Title: ymaD – Uncharacterized protein YmaD in Bacillus subtilis

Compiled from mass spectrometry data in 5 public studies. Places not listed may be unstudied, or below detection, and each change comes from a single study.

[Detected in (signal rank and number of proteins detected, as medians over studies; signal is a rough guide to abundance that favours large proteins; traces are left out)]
cultured cells — #590 of 1700 (3 studies, 580 to 970)
spores — #1200 of 1800 (1 study)
pellicle biofilm — #1700 of 2500 (1 study)

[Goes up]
3% ethanol (60 min) vs untreated, in Bacillus subtilis PY79 wild-type cells: 1.8-fold (n=3)
3% ethanol (60 min) vs untreated, in stressosome deletion strain, in Bacillus subtilis PY79 cells with clean deletion of rsbRA-rsbS and all other stressosome components: 2.5-fold (n=3)
3% ethanol (60 min) vs untreated, in rsbRA/rsbS stop-codon strain, in Bacillus subtilis PY79 cells with stop codons in rsbRA and rsbS and deletion of other stressosome components: 2.1-fold (n=3)

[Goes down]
rsbRA and rsbS stop codons with other stressosome component deletions vs wild type, untreated, in Bacillus subtilis PY79 cells with stop codons in rsbRA and rsbS and deletion of other stressosome components vs Bacillus subtilis PY79 wild-type cells: 1.5-fold (n=3)